== Lipid species in human HT1080 fibrosarcoma cells carrying a scrambled control construct (rows 1–272 of 544) ==

HT1080 is a human fibrosarcoma cell line. These cells were transduced with a lentivirus carrying a non-targeting scrambled construct, then selected and kept in puromycin, so they serve as the control for lines in which PHACTR1 is knocked down or overexpressed. PHACTR1 is a phosphatase and actin regulator that binds actin and protein phosphatase 1 and is linked to vascular and neurological disease. Lipids were measured with a targeted panel, so only species on that panel can appear.

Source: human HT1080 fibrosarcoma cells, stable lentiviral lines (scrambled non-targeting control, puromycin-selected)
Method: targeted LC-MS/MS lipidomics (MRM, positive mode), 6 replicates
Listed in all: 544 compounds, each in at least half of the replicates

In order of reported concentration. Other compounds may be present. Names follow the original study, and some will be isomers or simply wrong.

1. Cholesterol
2. PC 16:0_18:1
3. CL 70:4
4. PC 32:1
5. PC 18:0_18:2
6. PC 16:0_18:2
7. CL 72:5
8. CL 68:2
9. CL 72:4
10. PC 16:0_16:0
11. CL 70:5
12. PC 14:0_16:0
13. PI 18:0_20:4
14. PS 36:1
15. CL 70:3
16. SM 18:1;O2/16:0
17. PC O-34:1
18. PI 18:0_20:3
19. CL 72:6
20. PE P-16:0/20:4
21. PC O-16:0/16:0
22. DG 18:1_18:1
23. PE 18:0_18:1
24. PC 18:0_18:1
25. PE 18:0_20:4
26. DG 16:0_18:1
27. PC O-32:1
28. PE 16:0_18:1
29. PE P-16:0/22:6
30. PE 18:0_18:2
31. PI 18:0_18:1
32. PE P-16:0/22:5
33. PS 38:3
34. PI 36:2
35. HexCer 18:1;O2/16:0
36. PE 18:1_18:1
37. PS 40:5
38. PC 18:1_18:1
39. TG 54:6
40. PC 16:0_20:4
41. PI 34:1
42. PC 33:1
43. PC 38:5
44. PS 40:6
45. PE 16:0_16:1
46. PS 36:2
47. PE 18:0_22:6
48. PC 18:1_18:2
49. FA 18:1
50. PE 38:5
51. DG 18:0_18:1
52. PE P-16:0/22:4
53. PE P-18:0/20:4
54. PI 38:5
55. CE 16:0
56. PG 34:1
57. PE 16:0_18:2
58. PE P-16:0/18:1
59. PE 18:0_22:5
60. PC 32:2
61. DG 18:0_20:4
62. PC O-38:5
63. PI 34:0
64. TG 51:2
65. Hex3Cer 18:1;O2/16:0
66. PC 16:0_20:3
67. PC 16:0_18:0
68. PE 16:0_22:6
69. PC O-34:2
70. PE P-18:0/22:6
71. PC 15-MHDA_18:2
72. Hex3Cer 18:1;O2/24:1
73. PE 18:0_20:3
74. CL 74:6
75. PC 38:2
76. PE P-18:1/20:4
77. SM 18:1;O2/24:1
78. Hex2Cer 18:1;O2/16:0
79. DG 16:0_16:0
80. TG 48:0
81. PI 18:0_20:2
82. CE 18:2
83. CL 74:7
84. CL 72:7
85. SM 18:0;O2/16:0
86. PC 18:1_22:6
87. PC O-18:1/18:1
88. Hex2Cer 18:1;O2/24:0
89. PC 28:0
90. PE P-18:1/22:6
91. PE P-18:0/22:5
92. PI 18:0_22:5
93. CE 18:1
94. PC O-16:0/22:6
95. Hex3Cer 18:1;O2/24:0
96. PC 16:0_18:3
97. SM 18:2;O2/16:0
98. PC P-16:0/18:1
99. PC 15-MHDA_18:1
100. PE 16:0_20:4
101. PC P-16:0/16:0
102. PE 18:1_22:6
103. PE P-18:1/22:5
104. FA 18:0
105. DG 16:0_16:1
106. FA 20:4
107. PC 31:1
108. BMP 18:1_18:1
109. PC P-16:0/16:1
110. Cer 18:1;O2/16:0
111. PC 18:0_20:4
112. PE 18:0_22:4
113. PC 17:0_18:1
114. DG 16:1_18:1
115. PC 33:0
116. CE 20:4
117. PA 34:1
118. PI 18:0_22:4
119. PC 16:0_22:6
120. PC 33:2
121. PE P-16:0/20:5
122. PE 18:1_18:2
123. TG 54:1
124. PI 16:0_20:4
125. CE 14:0
126. Hex2Cer 18:1;O2/24:1
127. PC 38:6
128. HexCer 18:1;O2/24:0
129. PS 38:4
130. PE P-18:0/22:4
131. HexCer 18:1;O2/24:1
132. PC 38:4
133. PC O-16:0/20:3
134. CL 74:9
135. PC 18:0_20:3
136. PE P-18:0/18:1
137. TG O-50:1
138. PE P-18:1/18:1
139. SM 32:1;O2
140. PC 16:1_18:2
141. PI 16:0_20:3
142. PG 36:1
143. SM 18:1;O2/24:0
144. TG 54:7
145. PI 16:0_16:1
146. PI 18:0_22:6
147. PC 18:0_22:5 or PC 20:1_20:4
148. FA 20:3
149. PE P-16:0/20:3
150. PC O-40:7
151. LPC 18:1
152. PC O-18:0/20:4
153. TG 56:7
154. DG 18:2_18:2
155. PC 18:0_22:6
156. PE O-38:5
157. LPC O-16:0
158. PC P-18:1/18:1
159. PC P-16:0/20:4
160. SM 42:3
161. PE O-16:0/22:6
162. FA 22:5
163. PE P-18:1/22:4
164. PC O-36:5
165. PI 18:1_18:2
166. TG 56:6
167. PE 17:0_18:1
168. PC O-32:2
169. PC 18:0_22:4
170. SM 17:1;O2/16:0
171. LPC 16:0
172. CL 72:8
173. DG 18:1_20:3
174. PE 16:0_16:0
175. CE 15:0
176. FA 22:6
177. PE P-17:0/20:4
178. PC 16:1_20:4
179. PC O-18:1/18:2
180. Hex3Cer 18:1;O2/22:0
181. PE 15-MHDA_18:2
182. PC 40:7
183. CL 76:9
184. PE 16:0_18:3
185. CL 74:8
186. Cer 18:1;O2/24:1
187. PC O-40:5
188. DG 14:0_16:0
189. SM 40:1;O2
190. PC O-18:0/22:6
191. BMP 18:1_22:6
192. PC 17:0_18:2
193. BMP 16:0_16:0
194. PC O-18:0/18:2
195. GM3 18:1;O2/24:1
196. CE 18:0
197. DG 18:1_20:4
198. GM3 18:1;O2/16:0
199. PI 16:0_16:0
200. SM 17:1;O2/24:1
201. LPI 18:0
202. PE P-16:0/18:2
203. CE 16:1
204. FA 22:4
205. PE 15-MHDA_18:1
206. PE O-16:0/20:4
207. PE P-17:0/22:6
208. PC P-38:5
209. FA 16:1
210. PE P-18:0/20:5
211. PC 42:2
212. PE O-18:0/20:4
213. HexCer 18:1;O2/22:0
214. PE O-34:1
215. Hex3Cer 18:1;O2/18:0
216. PS 38:5
217. PA 36:2
218. PG 36:2
219. LPE 18:0
220. LPE 18:1
221. PC 16:0_20:5
222. GM3 18:1;O2/24:0
223. CE 24:1
224. Hex2Cer 18:1;O2/22:0
225. TG 54:0
226. CL 76:10
227. CE 22:6
228. CL 76:8
229. PC P-16:0/22:6
230. DG 16:0_20:4
231. PE 16:1_20:4
232. SM 18:2;O2/24:0
233. TG O-50:2
234. CE 20:3
235. TG O-52:2
236. PC 17:0_20:4
237. LPC 18:0
238. TG 49:1
239. SM 16:1;O2/24:1
240. PE 16:0_20:3
241. PC 15:0_20:3
242. Cer 18:2;O2/24:1
243. TG 51:1
244. DG 16:0_22:6
245. PC 15-MHDA_20:4
246. TG 56:9
247. PE P-18:0/20:3
248. PC P-36:3
249. PC P-16:0/14:0
250. SM 36:1;O2
251. LPI 18:1
252. Cer 18:2;O2/16:0
253. SM 38:3;O2
254. PE P-18:1/20:5
255. SM 35:1;O2
256. PE 17:0_20:4
257. CE 17:0
258. PE P-18:1/20:3
259. PE O-18:0/22:6
260. PC P-18:0/20:4
261. PC 18:1_20:3
262. PE P-20:0/20:4
263. GM3 18:2;O2/24:1
264. BMP 18:0_18:1
265. LPC O-18:1
266. TG O-52:1
267. CE 20:1
268. PC O-36:0
269. PE O-16:0/22:4
270. PC 42:3
271. Cer 18:1;O2/24:0
272. DG 18:1_22:6

Free cholesterol and palmitoyl-oleoyl phosphatidylcholine lead the list, as expected for cell membranes. Several cardiolipins, the mitochondrial inner-membrane lipid, rank unusually high. Ether-linked PE plasmalogens carrying arachidonate or docosahexaenoate are also prominent, while triglycerides and cholesteryl esters sit lower, consistent with cultured cells that store little neutral lipid.